Mmp3, Stromelysin-1 in Rattus norvegicus [P03957]

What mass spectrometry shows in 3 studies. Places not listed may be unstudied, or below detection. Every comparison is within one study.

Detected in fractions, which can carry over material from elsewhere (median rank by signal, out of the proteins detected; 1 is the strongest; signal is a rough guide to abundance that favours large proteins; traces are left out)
* C6 cells, culture medium  #160 of 630 (1 study)

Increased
* angiotumoroid (tumor cells plus microvascular fragments) vs microvascular fragment spheroid — angiotumoroids of primary rat breast tumor cells co-cultured with adipose-derived microvascular fragments in low-attachment culture vs spheroids of rat adipose-derived microvascular fragments grown in low-attachment culture — 1.7-fold (n=4)
* 3D spheroid culture vs 2D monolayer culture — primary cells from DMBA-induced mammary tumours of female Wistar rats, expanded in culture — 3.7-fold (n=5)